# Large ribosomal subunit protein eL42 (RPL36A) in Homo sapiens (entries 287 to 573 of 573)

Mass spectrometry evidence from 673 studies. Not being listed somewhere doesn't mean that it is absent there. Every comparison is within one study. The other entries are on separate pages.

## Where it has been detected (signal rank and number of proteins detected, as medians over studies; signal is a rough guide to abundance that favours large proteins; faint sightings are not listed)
- proximal tubular epithelial cells — rank 1900 of 6400 (1 study)
- pancreatic stroma — rank 1100 of 2000 (1 study)
- Kasumi-1 cells — rank 1600 of 4200 (1 study)
- tumor interstitial fluid — rank 1200 of 2200 (1 study)
- patient-derived glioblastoma cells — rank 1600 of 4100 (1 study)
- mammary xenograft tumor (Homo sapiens with Mus musculus) — rank 2200 of 8100 (1 study)
- QH cells — rank 1500 of 3500 (1 study)
- tumor — rank 2000 of 6200 (1 study)
- tear fluid — rank 1400 of 3200 (2 studies, 1400 to 1500)
- SNU-423 cells — rank 2100 of 6600 (1 study)
- bladder cancer cell lines — rank 1800 of 4900 (1 study)
- HMC3 cells — rank 2300 of 8200 (1 study)
- oral squamous cell carcinoma — rank 1700 of 4600 (1 study)
- KBM-7 cells — rank 2200 of 7500 (1 study)
- U251 cells — rank 1900 of 5700 (2 studies, 920 to 3000)
- BEAS-2B cells — rank 1800 of 5100 (2 studies, 330 to 3400)
- pancreatic islets — rank 2000 of 5800 (2 studies, 1800 to 2100)
- iPSC-derived neuronal cells — rank 2300 of 7600 (1 study)
- iPSC-derived retinal pigment epithelium — rank 2300 of 7600 (1 study)
- Calu-3 cells (Homo sapiens with Severe acute respiratory syndrome coronavirus 2) — rank 2300 of 7400 (2 studies, 2000 to 2500)
- K029A cells — rank 2200 of 6600 (1 study)
- colon goblet cells — rank 2200 of 6800 (1 study)
- hippocampus — rank 1800 of 4700 (2 studies)
- NB1 cells — rank 2400 of 8300 (2 studies, 2200 to 2700)
- THP-1 macrophages (Homo sapiens with Vaccinia virus) — rank 2300 of 7200 (1 study)
- sperm — rank 2000 of 5600 (2 studies, 1600 to 2400)
- CD4+ CAR-T cells — rank 1900 of 5100 (1 study)
- HaCaT cells — rank 2100 of 5800 (3 studies, 1000 to 3800)
- hTERT RPE-1 cells — rank 2400 of 7800 (2 studies, 270 to 4500)
- CD8+ T cell clones — rank 1500 of 2800 (1 study)
- Ewing sarcoma xenograft tumors (Homo sapiens with Mus musculus) — rank 2000 of 5600 (1 study)
- MEL202 R625G-DEG cells — rank 2400 of 7900 (1 study)
- SK-HEP-1 cells — rank 1700 of 3600 (1 study)
- HCCLM3 cells — rank 2100 of 5800 (1 study)
- peripheral blood mononuclear cells — rank 2200 of 6100 (2 studies, 1400 to 2900)
- cancer cell lines — rank 2300 of 6900 (2 studies, 610 to 4100)
- gastric tumor tissue immune cells — rank 1100 of 1600 (1 study)
- OCI cells — rank 1400 of 2600 (1 study)
- colorectal cancer organoids — rank 2200 of 6200 (1 study)
- skeletal muscle myotubes — rank 1600 of 3300 (1 study)
- epidermis — rank 1400 of 2600 (1 study)
- cerebral cortex — rank 2100 of 5600 (1 study)
- CA1 region of hippocampus — rank 2100 of 5300 (1 study)
- entorhinal cortex — rank 2000 of 4800 (1 study)
- perirhinal cortex — rank 2000 of 4900 (1 study)
- SK-MEL-28 cells — rank 2400 of 7000 (2 studies, 2100 to 2700)
- urinary bladder — rank 2000 of 4600 (1 study)
- kidney cortex — rank 2300 of 6200 (1 study)
- ARPE-19 cells — rank 2400 of 6600 (2 studies, 1700 to 3100)
- CD8+ T cells — rank 1600 of 2900 (1 study)
- Caco-2 cells (Homo sapiens with Severe acute respiratory syndrome coronavirus 2) — rank 2200 of 5200 (3 studies, 1700 to 2600)
- 1321N1 cells — rank 3100 of 11000 (1 study)
- SNU-C5 cells (Homo sapiens with Escherichia coli) — rank 2900 of 9100 (1 study)
- lymphoblastoid cells — rank 1800 of 3600 (2 studies, 1200 to 2500)
- synovial fibroblasts — rank 1400 of 2200 (1 study)
- exocrine pancreas parenchyma — rank 1500 of 2500 (1 study)
- LNCaP cells — rank 2500 of 6300 (3 studies, 920 to 2800)
- Calu-3 cells — rank 2700 of 7400 (1 study)
- transplanted colon organoids — rank 2200 of 4700 (1 study)
- U-87 MG cells — rank 1600 of 2500 (1 study)
- EGI-1 cells — rank 2400 of 5800 (1 study)
- BeWo b30 cells — rank 2000 of 4000 (1 study)
- SNU-C5 cells — rank 2900 of 8000 (1 study)
- Hs 578T cells — rank 2500 of 5800 (1 study)
- OE33 cells — rank 2000 of 3700 (1 study)
- A673 cells — rank 2600 of 5900 (2 studies, 1400 to 3800)
- Flp-In T-REx 293 cells — rank 3100 of 8300 (1 study)
- bronchial epithelial cells — rank 2000 of 3700 (1 study)
- cancer-associated fibroblasts — rank 2800 of 6700 (2 studies, 1800 to 3800)
- RERF-LC-KJ cells — rank 1900 of 3300 (1 study)
- TEX cells — rank 2800 of 6800 (1 study)
- pancreatic tumor — rank 3100 of 7600 (1 study)
- glioblastoma stem cells — rank 2100 of 3400 (1 study)
- AML blasts — rank 2800 of 5800 (2 studies, 1200 to 4300)
- right atrium — rank 2600 of 5200 (1 study)
- lung tumor — rank 2600 of 5000 (2 studies, 2000 to 3200)
- OCI-Ly1 cells — rank 3300 of 7900 (1 study)
- low-grade serous ovarian carcinoma cell lines — rank 2800 of 5500 (1 study)
- urothelial tumor cells — rank 2300 of 3700 (1 study)
- PC-3 cells — rank 3100 of 6600 (2 studies, 3000 to 3200)
- cortical organoids — rank 2700 of 4900 (3 studies, 2600 to 3300)
- MCF7 and T47D cells — rank 3300 of 7400 (1 study)
- peripheral blood leukemia cells — rank 2900 of 5600 (3 studies, 1200 to 3500)
- medulloblastoma — rank 3500 of 7700 (2 studies, 2600 to 4300)
- craniopharyngioma — rank 2400 of 3600 (1 study)
- bone marrow mesenchymal stem cells — rank 3300 of 7100 (1 study)
- iPSC-derived neural cells — rank 3600 of 8300 (1 study)
- urothelial tumoroids — rank 2500 of 3800 (1 study)
- NCI-H929 cells — rank 3800 of 8500 (1 study)
- acute myeloid leukemia cells — rank 2700 of 4300 (1 study)
- LS180 cells — rank 4400 of 11000 (1 study)
- blood neutrophils — rank 2700 of 4100 (3 studies, 2000 to 3100)
- 1BR3-hTERT cells — rank 3800 of 7400 (1 study)
- testis — rank 3400 of 5700 (1 study)
- retinal pigment epithelium — rank 3900 of 7100 (1 study)
- giant cell tumor of bone cells — rank 3900 of 7000 (1 study)
- osteosarcoma cells — rank 4000 of 7100 (1 study)
- TIG-3 cells — rank 3800 of 6700 (1 study)
- HaCaT cells (Homo sapiens with Human alphaherpesvirus 1) — rank 3800 of 5800 (1 study)
- LGG275 astrocytoma cells — rank 3700 of 5300 (1 study)
- ovarian clear cell carcinoma cells — rank 3900 of 6100 (1 study)
- JJN-3 cells — rank 4600 of 8400 (1 study)
- iPSC-derived neurons — rank 4500 of 7500 (2 studies, 3800 to 5100)
- cultured adipocytes — rank 4000 of 6000 (1 study)
- BT-20 cells — rank 5100 of 8100 (1 study)
- osteoblasts — rank 4700 of 7100 (1 study)
- prefrontal cortex — rank 5500 of 8500 (1 study)

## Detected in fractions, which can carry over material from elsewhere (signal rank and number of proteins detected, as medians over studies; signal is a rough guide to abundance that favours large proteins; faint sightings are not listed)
- HEK293T cells, microsomes — rank 170 of 6400 (1 study)
- Expi293F cells, ribosomes — rank 45 of 410 (1 study)
- UM-UC-3 cells, extracellular matrix — rank 73 of 650 (1 study)
- SH-SY5Y cells, plasma membrane — rank 220 of 4600 (1 study)
- Huh7 cells, polysomes — rank 110 of 1100 (1 study)
- Kelly cells, plasma membrane — rank 200 of 3400 (1 study)
- NGP cells, plasma membrane — rank 260 of 5500 (1 study)
- NLF cells, plasma membrane — rank 240 of 4300 (1 study)
- engineered vascular tissue, ECM-enriched extract (guanidine) — rank 370 of 7800 (1 study)
- BLaER1 cells, chromatin — rank 300 of 4800 (1 study)
- vascular smooth muscle cells, extracellular vesicles — rank 220 of 2300 (2 studies, 210 to 230)
- HEK293 cells, polysome fractions 11-20 — rank 220 of 2300 (1 study)
- NBL-S cells, plasma membrane — rank 320 of 4800 (1 study)
- HEK293T cells, extracellular vesicles — rank 220 of 2100 (3 studies, 220 to 560)
- UL3 cells, acid-soluble proteins — rank 92 of 340 (1 study)
- AC16 cells, extracellular vesicles — rank 230 of 2000 (1 study)
- HEK293 cells, polysome fractions 9-10 — rank 290 of 2900 (1 study)
- K562 cells, lysosomal insoluble fraction — rank 330 of 3600 (1 study)
- NCCIT cells, membranes — rank 360 of 3400 (1 study)
- glioblastoma cells, mitochondria-associated membranes — rank 540 of 7500 (1 study)
- HEK293 cells, Sarkosyl-soluble fraction — rank 380 of 3300 (1 study)
- SK-N-AS cells, plasma membrane — rank 440 of 4400 (1 study)
- RPE-1 cells, cell-derived extracellular matrix — rank 260 of 1200 (1 study)
- SK-N-BE(2)-C cells, plasma membrane — rank 540 of 4900 (1 study)
- IMR-5 cells, plasma membrane — rank 520 of 4500 (1 study)
- lung fibroblasts, extracellular matrix — rank 240 of 850 (1 study)
- coronary artery endothelial cells, nucleus — rank 280 of 1200 (1 study)
- fibroblasts, organelles — rank 670 of 6700 (1 study)
- PANC-1 cells, cell surface — rank 340 of 1400 (1 study)
- HEK293 cells, nucleoplasm — rank 560 of 3700 (2 studies, 330 to 780)
- NB-EBC1 cells, plasma membrane — rank 660 of 5000 (1 study)
- K562 cells, lysosomes — rank 570 of 3700 (1 study)
- neuroblastoma xenograft, plasma membrane — rank 620 of 4300 (1 study)
- fibroblasts, organelles (Homo sapiens with Murine respirovirus) — rank 780 of 6700 (1 study)
- HEK293F cells, cytoplasm — rank 730 of 5700 (1 study)
- virions (Zaire ebolavirus with Homo sapiens) — rank 570 of 3300 (1 study)
- apoptotic bodies, extracellular vesicles — rank 500 of 2200 (1 study)
- engineered vascular tissue, soluble extract — rank 1100 of 8100 (1 study)
- BEL-1 cells, cell surface — rank 610 of 2300 (1 study)
- ARH-77 cells, cell surface — rank 650 of 2500 (1 study)
- HCT116 cells, nucleus — rank 810 of 3500 (1 study)
- ARPE-19 cells, late endosomes — rank 670 of 2400 (1 study)
- MOLM-14 cells, extracellular vesicles — rank 730 of 2800 (1 study)
- kidney organoids, cellular fraction — rank 940 of 4100 (1 study)
- Jurkat cells, extracellular vesicles — rank 910 of 3600 (1 study)
- T128 cells, cell surface — rank 800 of 2800 (1 study)
- HBEC34-KT cells, culture medium — rank 1400 of 5000 (1 study)
- K562 cells, NP-40-soluble fraction — rank 1600 of 5400 (1 study)
- A549 cells, early endosomes (Homo sapiens with Influenza A virus) — rank 2100 of 7400 (1 study)

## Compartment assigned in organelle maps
- ribosome — U2OS cells, SGBS adipocytes, THP-1 cells, iNeurons, CFBE41o- cells
- 60S ribosome — U2OS cells

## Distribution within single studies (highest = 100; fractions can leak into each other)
- induced pluripotent stem cells 100, neural progenitor cells 50, cortical neurons 29
- BEL-1 cells cell surface 100, KOPN-8 cells cell surface 67
- A431 cells 100, NCI-H1975 cells 91, NCI-H2030 cells 74, K562 cells 68, down to MCF7 cells 27
- AsPC-1 cells 100, Panc 10.05 cells 84, PANC-1 cells 60, SW1990 cells 37, down to HPAC cells 32
- fractions of HEK293T cells: microsomes 100, REEP5-positive ER membrane vesicles 20, whole 19
- fractions of HEK293T cells: microsomes 100, whole 15, SEC61b-positive ER membrane vesicles 15

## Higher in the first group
- SARS-CoV-2 infection vs mock, in primary human brain astrocytes cultured from healthy cortical tissue: 1.4-fold (n=3)
- HIV-1 and SARS-CoV-2 co-infection vs mock, in primary human brain astrocytes cultured from healthy cortical tissue: 1.4-fold (n=3)
- EBV infection (2 days) vs uninfected, in primary B cells isolated from human peripheral blood and cultured: 1.5-fold (n=3)
- EBV infection (4 days) vs uninfected, in primary B cells isolated from human peripheral blood and cultured: 1.7-fold (n=3)
- EBV infection (7 days) vs uninfected, in primary B cells isolated from human peripheral blood and cultured: 1.6-fold (n=3)
- EBV infection (14 days) vs uninfected, in primary B cells isolated from human peripheral blood and cultured: 1.4-fold (n=3)
- EBV infection (28 days) vs uninfected, in primary B cells isolated from human peripheral blood and cultured: 1.4-fold (n=3)
- doxycycline-induced EWSR1-ERG knockdown vs untreated, in human CHLA-25 Ewing sarcoma cells with doxycycline-inducible EWSR1-ERG shRNA: 1.6-fold (n=3)
- neoplastic parenchyma vs histologically healthy acinar parenchyma, in microdissected parenchymal regions of pancreas from pancreatic ductal adenocarcinoma patients: 3.6-fold (n=9)
- STIL vs FOXJ1-negative epithelium, in laser-microdissected epithelial cells from human fallopian tube lesions and high-grade serous carcinoma: 1.7-fold (n=8)
- IL-1β vs vehicle control, in human HaCaT keratinocyte cell pellets: 1.5-fold (n=5)
- cysteine-free medium vs complete medium (24 h), in human HEK293T cells: 1.6-fold (n=4)
- 25 µM mitragynine (24 h) vs DMSO vehicle, in human HT-29 colorectal adenocarcinoma cells: 1.6-fold (n=5)
- 50 µM mitragynine (24 h) vs DMSO vehicle, in human HT-29 colorectal adenocarcinoma cells: 2.5-fold (n=5)
- MERS-CoV infection (24 h) vs mock, in human Huh7 hepatoma cells: 1.3-fold (n=3)
- TGF-β1 (96 h) vs untreated, in culture medium of human kidney PDGFRβ+ mesenchymal cells: 1.4-fold (n=3)
- hepatocellular carcinoma tumor vs adjacent non-tumor tissue, in liver tissue from patients with hepatocellular carcinoma: 1.6-fold (n=124)
- stimulation (anti-CD3/CD28, IL-12, IL-18, 18 h) vs IL-2 only, in IL-2 expanded human MAIT cells isolated from blood and cultured: 2-fold (n=4)
- formalin-fixed paraffin-embedded vs fresh frozen preservation, in WHO grade I meningioma tumour tissue from patients: 1.7-fold (n=8)
- wild-type COX4I1 cDNA vs empty vector, in mitochondria isolated from COX4I1-knockout human MOLM-13 leukemia cells: 1.3-fold (n=3)
- IGF1 supplementation vs none, day 3 of differentiation, in primary human myotubes differentiated in culture from skeletal muscle myoblasts in serum-free medium: 1.5-fold (n=4)
- 48 h after enzymatic dissociation vs undissociated monolayer, in human induced pluripotent stem cell-derived retinal pigment epithelium monolayers: 1.5-fold (n=3)
- lytic reactivation vs latent, both UV-crosslinked, in XRNAX interphase extracts from KSHV-infected human TREx-BCBL1-RTA cells: 2.4-fold (n=2)

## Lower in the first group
- osteogenic induction for 14 days vs growth medium (day 0), mock control cells, in human ASC/TERT1 adipose-derived mesenchymal stem cells carrying an empty vector: 2.1-fold (n=3)
- osteogenic induction for 14 days vs growth medium (day 0), control shRNA cells, in human ASC/TERT1 adipose-derived mesenchymal stem cells carrying a control shRNA vector: 1.8-fold (n=3)
- TWS119 (7 µmol/L) vs DMSO, in chronically stimulated human primary CD8+ T cells expanded in culture: 3.5-fold (n=3)
- cortical organoids (IDMA medium) vs undifferentiated iPSCs, in 10-week cortical organoids differentiated from human induced pluripotent stem cells vs human induced pluripotent stem cells (UCLiOO017-A-1 line): 2.7-fold (n=3)
- FBL knockdown vs scrambled control, 96 h, in cultured human cells: 1.5-fold (n=3)
- STM METTL3 inhibitor vs DMSO, in cultured human cells: 1.4-fold (n=4)
- doxycycline-induced EWSR1-FLI1 knockdown vs untreated, in human EW-1 Ewing sarcoma cells with doxycycline-inducible EWSR1-FLI1 shRNA: 3.7-fold (n=3)
- heat shock vs control, in crude chromatin fraction of human HEK293 cells: 2.2-fold (n=3)
- 14 days on 2D polystyrene vs day 0, in CD34-positive hematopoietic stem cells from mobilized peripheral blood of healthy donors, expanded in vitro: 2.4-fold (n=4)
- 14 days on 3D PDMS scaffolds vs day 0, in CD34-positive hematopoietic stem cells from mobilized peripheral blood of healthy donors, expanded in vitro: 2.6-fold (n=4)
- SARS-CoV infection (24 h) vs mock, in human Huh7 hepatoma cells: 2.2-fold (n=3)
- SARS-CoV infection (48 h) vs mock, in human Huh7 hepatoma cells: 1.9-fold (n=3)
- day 7 vs day 0 of differentiation, in human imBMEP-A immortalized bone marrow erythroid progenitor cells: 1.7-fold (n=8)
- induced hepatocytes vs iPSCs, both control, in induced hepatocytes differentiated from human iPSCs in culture vs human induced pluripotent stem cells: 1.8-fold (n=5)
- differentiation time point 10 vs time point 1, in human iPSC-derived NGN2-induced glutamatergic neurons: 2.2-fold (n=2)
- day 2 vs day 0 of neuronal differentiation, in H9 human embryonic stem cells differentiating into induced neurons by NGN2 induction: 1.6-fold (n=2)
- day 4 vs day 0 of neuronal differentiation, in H9 human embryonic stem cells differentiating into induced neurons by NGN2 induction: 1.9-fold (n=2)
- day 6 vs day 0 of neuronal differentiation, in H9 human embryonic stem cells differentiating into induced neurons by NGN2 induction: 1.9-fold (n=2)
- day 8 vs day 0 of neuronal differentiation, in H9 human embryonic stem cells differentiating into induced neurons by NGN2 induction: 2.2-fold (n=2); this study has 2 more such comparisons
- 9 days of differentiation vs undifferentiated iPSCs, in human iPSC-derived NGN2-induced glial-free excitatory neurons (igNeurons) differentiated from iPSCs: 3.1-fold (n=3)
- day 40 neurons vs undifferentiated iPSCs, in human iPSC-derived NGN2-induced glial-free excitatory neurons (igNeurons) differentiated from iPSCs: 6.9-fold (n=3)
- iPSC 201B7 vs parental dermal fibroblasts, in human induced pluripotent stem cells 201B7 vs human dermal fibroblasts HDF1388 in culture: 2-fold (n=3)
- day 17 of differentiation vs day 0, in human induced pluripotent stem cells differentiated into keratinocytes in culture: 1.9-fold (n=5)
- day 3 of neuronal differentiation vs undifferentiated iPSCs, in human KOLF2.1J iPSCs differentiated into neurons in culture: 2-fold (n=5)
- ATP6V1E1 knockdown vs non-targeting control, in lysosomes isolated by Lyso-IP from human K562 CRISPRi cells (total lysosomal extract): 1.4-fold (n=3)
- differentiation day 1 (24 h) vs proliferating myoblasts (day -1), in immortalized human KM155C25 skeletal muscle satellite cells: 1.6-fold (n=3)
- differentiation day 2 (48 h) vs proliferating myoblasts (day -1), in immortalized human KM155C25 skeletal muscle satellite cells: 1.5-fold (n=3)
- differentiation day 3 (72 h) vs proliferating myoblasts (day -1), in immortalized human KM155C25 skeletal muscle satellite cells: 2.1-fold (n=3)
- differentiation day 4 (96 h) vs proliferating myoblasts (day -1), in immortalized human KM155C25 skeletal muscle satellite cells: 2.3-fold (n=3)
- day 15 of differentiation vs day 0, wild type, in human LUHMES cells differentiated towards neurons in culture: 2.6-fold (n=3)
- palbociclib (7 days) vs DMSO, in serum-containing medium, in human MDA-MB-231 breast cancer cells: 2.3-fold (n=2)
- palbociclib (7 days) vs DMSO, serum-free medium for the last 24 h, in human MDA-MB-231 breast cancer cells: 1.6-fold (n=3)
- TR-57 (150 nM, 48 h) vs DMSO vehicle, in human MDA-MB-231 triple-negative breast cancer cells: 1.6-fold (n=11)
- 100 nM crenolanib vs DMSO control, in extracellular vesicles secreted by human MOLM-14 acute myeloid leukemia cells: 2.4-fold (n=3)
- 10 nM crenolanib plus 50 nM HPI-1 vs DMSO control, in extracellular vesicles secreted by human MOLM-14 acute myeloid leukemia cells: 2.5-fold (n=3)
- neural progenitor cells vs pluripotent stem cells, in neural progenitor cells differentiated from human induced pluripotent stem cells vs human induced pluripotent stem cells: 1.8-fold (n=6)
- 3D neurosphere culture vs 2D monolayer culture, in iPSC-derived neural stem cells from human donors: 1.5-fold (n=5)
- 500 nM brequinar (7 days) vs DMSO, in human PaTu-8902 pancreatic cancer cells: 1.4-fold (n=3)
- 5 uM brequinar (7 days) vs DMSO, in human PaTu-8902 pancreatic cancer cells: 2.1-fold (n=3)
- 5 uM brequinar (24 h) vs DMSO, in human PaTu-8988T pancreatic cancer cells: 1.5-fold (n=3)
- PC3 prostate cancer cells vs benign RWPE-1 cells, both in MEM, in human PC3 prostate cancer cells vs human RWPE-1 benign prostate epithelial cells: 1.8-fold (n=3)
- day 8 vs day 0 of neuronal induction, 2D culture, in human ReNcell neural stem cells differentiated into neurons: 1.5-fold (n=2)
- day 18 vs day 0 of neuronal induction, 2D culture, in human ReNcell neural stem cells differentiated into neurons: 1.5-fold (n=2)
- differentiated vs undifferentiated, wild type, in human SH-SY5Y neuroblastoma cells: 2.1-fold (n=3)
- retinoic acid in 10% FBS for 6 days vs undifferentiated, in human SH-SY5Y neuroblastoma cells: 2-fold (n=3)
- retinoic acid then retinoic acid plus TPA in 10% FBS for 6 days vs undifferentiated, in human SH-SY5Y neuroblastoma cells: 2.1-fold (n=3)
- retinoic acid in 3% FBS for 6 days vs undifferentiated, in human SH-SY5Y neuroblastoma cells: 1.7-fold (n=3)
- retinoic acid then retinoic acid plus TPA in 3% FBS for 6 days vs undifferentiated, in human SH-SY5Y neuroblastoma cells: 1.7-fold (n=3)
- H2O2 (60 min) vs untreated, in chromatin fraction of human U2OS cells: quantified only in untreated (n=4)
- DON vs untreated, in human U937 promonocytic cells: 4.2-fold (n=3)
- DON plus prostratin vs untreated, in human U937 promonocytic cells: 2.9-fold (n=3)
- reconditioning with whole blood vs decellularized, in tissue-engineered human veins: 1.7-fold (n=15)

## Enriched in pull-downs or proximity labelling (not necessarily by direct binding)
- p62 pull-down vs IgG control, untreated cells, in anti-p62 immunoprecipitates from human A549 cells vs IgG control immunoprecipitates from human A549 cells: 6.3-fold (n=4)
- anti-SND1 pull-down vs IgG, uninfected cells, in co-immunoprecipitations from human A549-ACE2 cells: 4.3-fold (n=2)
- modified AMANZI A RNA pull-down vs sense control RNA pull-down, in RNA pull-downs from nuclear extract of human cultured cells: 2.2-fold (n=3)
- GFP-TAF2-IDR pull-down vs control pull-down, in anti-GFP pull-downs from human cultured cells: 6.8-fold (n=4)
- wild-type (0 h) CK1α pull-down vs CK1α knockout, in anti-CK1α immunoprecipitates from human cultured cells: 3.2-fold (n=4)
- LNA phosphorothioate SSO pull-down vs beads alone, in streptavidin bead pull-downs from lysates of differentiated human KM571 muscle cells: 9.7-fold (n=3)
- 2'MOE phosphorothioate SSO pull-down vs beads alone, in streptavidin bead pull-downs from lysates of differentiated human KM571 muscle cells: 8.6-fold (n=3)
- tcDNA phosphorothioate SSO pull-down vs beads alone, in streptavidin bead pull-downs from lysates of differentiated human KM571 muscle cells: 7.1-fold (n=3)
- tcDNA TSB-C1 pull-down vs beads alone, in streptavidin bead pull-downs from lysates of differentiated human KM571 muscle cells: 5.9-fold (n=3)
- tcDNA TSB-T3 pull-down vs beads alone, in streptavidin bead pull-downs from lysates of differentiated human KM571 muscle cells: 7.2-fold (n=3)
- METTL3-BirA* (C-terminal) pull-down vs NLS-BirA*, in streptavidin BioID pull-downs from human HEK293 T-REx Flp-In cells: 4-fold (n=4)
- STG-p62 pull-down vs p62 knockout pull-down, in GFP-Trap pull-downs from the membranous fraction of human Hap1 cells: 2.4-fold (n=3)
- DDX5 IP vs IgG IP, SINV-infected, in anti-DDX5 immunoprecipitates from human HCT116 cells: 12-fold (n=3)
- anti-p62 immunoprecipitation vs IgG control, trisomy 13 cells with bafilomycin A1, in immunoprecipitates from human HCT116 colon carcinoma cells: quantified only in 13/3 p62 BafA1 (n=4)
- GFP-Arx1 pull-down vs untagged control, in anti-GFP pull-downs from human HCT116 cells: 14-fold (n=3)
- TSR1-GFP pull-down vs untagged control, in anti-GFP pull-downs from human HCT116 cells: 2.6-fold (n=3)
- RPN11-biotin pull-down vs untagged wild-type control, not crosslinked, in streptavidin pull-downs from human HCT116 cells: 7.5-fold (n=2)
- MafB-transfected anti-MafB pull-down vs control pull-down, in anti-MafB immunoprecipitates from human HEK-293 cells: quantified only in MafB (n=3)
- G73,74A FUBI-eS30-StHA pull-down vs HASt-GFP pull-down, in StrepTactin pull-downs from human HEK293 Flp-In T-REx cells: quantified only in G73,74A mutant (n=3)
- anti-ADAR1 IP vs IgG IP, in anti-ADAR1 pull-downs from human Flp-In T-REx 293 cells vs anti-IgG pull-downs from human Flp-In T-REx 293 cells: 3.6-fold (n=6)
- alkyne probe ABP865 pull-down vs DMSO, in streptavidin pull-downs of probe-labelled HEK293 cell lysate: quantified only in Probe ABP865 (n=3)
- FLAG-PPM1D-C pull-down vs mock control pull-down, in anti-FLAG pull-downs from human HEK293T cells treated with MG132: 6.9-fold (n=3)
- wild-type eGFP-FUS co-IP vs FLAG-eGFP control co-IP, in anti-GFP co-IPs from human HEK293T cells expressing eGFP-tagged proteins: 10-fold (n=3)
- P525L eGFP-FUS co-IP vs FLAG-eGFP control co-IP, in anti-GFP co-IPs from human HEK293T cells expressing eGFP-tagged proteins: 8.6-fold (n=3)
- ZDHHC15(Y184G) vs wild-type ZDHHC15, both labelled with 20-cPr probe, in probe-labelled, click-enriched proteins from human HEK293T cells overexpressing ZDHHC15: quantified only in Y184G mutant (n=4)
- GFP-ZNF574 pull-down vs GFP alone, in anti-GFP pull-downs from human HEK293T cells: quantified only in ZNF574-GFP (n=3)
- RPL19-9xFLAG pull-down vs parental HEK293T pull-down, in anti-FLAG pull-downs from human HEK293T cells: 3.2-fold (n=4)
- RPL28-9xFLAG pull-down vs parental HEK293T pull-down, in anti-FLAG pull-downs from human HEK293T cells: 3.1-fold (n=4)
- EVI1 pull-down vs IgG control, in anti-EVI1 RIME pull-downs from human HNT34 cells: quantified only in EVI1 pull-down (n=2)
- wild-type FUS-eGFP pull-down vs untargeted control pull-down, in anti-GFP pull-downs from human iPSC-derived neurons: 3.5-fold (n=3)
- P525L FUS-eGFP pull-down vs untargeted control pull-down, in anti-GFP pull-downs from human iPSC-derived neurons: 3.1-fold (n=3)
- His6-Max pull-down vs His6-GFP control pull-down, in His6-tagged bait pull-downs on m-IMAC columns from human MCF-7 cell lysate: 4.7-fold (n=3, technical repeats)
- NDP52 IP vs control IP, both irradiated, in human Group 3 medulloblastoma cells: 2.5-fold (n=3)
- GFP-CSB pull-down vs GFP-NLS alone, in anti-GFP pull-downs from the chromatin-enriched fraction of human U2OS cells expressing GFP-tagged proteins: quantified only in CSB WT (n=3)
- GFP-FAM111A wild type with doxycycline vs no doxycycline, in GFP-Trap pull-downs from human U2OS cells with doxycycline-inducible GFP-FAM111 constructs: 5.7-fold (n=3)
- EVI1 pull-down vs IgG control, in anti-EVI1 RIME pull-downs from human UCSD/AML1 cells: quantified only in EVI1 pull-down (n=2)

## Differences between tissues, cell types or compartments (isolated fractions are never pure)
- late vs early endosomes, infected without amphotericin B, in Homo sapiens A549 cells: 1.8-fold lower (n=3)
- membrane/organelle fraction vs cytosol, resting cells, in Homo sapiens CD4+ T cells: 1.8-fold lower (n=3)
- supermeres vs extracellular vesicle pellet, 3D culture, in conditioned medium of human DiFi colorectal cancer cells: quantified only in EV pellet 3D (n=3)
- FOXJ1-positive vs FOXJ1-negative epithelium, in laser-microdissected epithelial cells from human fallopian tube lesions and high-grade serous carcinoma: 2-fold lower (n=25)
- nuclear fraction vs cytoplasmic fraction, in Homo sapiens HEK293F cells: 2.2-fold lower (n=4)
- microsomes vs cell lysate, in human HEK293T cells expressing cleavable epitope-tagged REEP5: 4.8-fold higher (n=3)
- microsomes vs cell lysate, in human HEK293T cells expressing cleavable epitope-tagged SEC61b: 6.3-fold higher (n=3)
- nucleus vs whole cell input, in human neural stem cells: 1.8-fold lower (n=4)
- nucleus vs cytosol, in human neural stem cells: 1.9-fold lower (n=4)
- islets vs exocrine tissue, non-pregnant, in Homo sapiens: 1.7-fold lower (n=6)

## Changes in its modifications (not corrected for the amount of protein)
- S32 phosphorylation (P83881): USP7 inhibitor (2 h) vs untreated, in human retinal pigment epithelial cells: 1.4-fold higher (n=3)
- S32 phosphorylation (P83881): USP7 inhibitor (4 h) vs untreated, in human retinal pigment epithelial cells: 1.7-fold higher (n=2)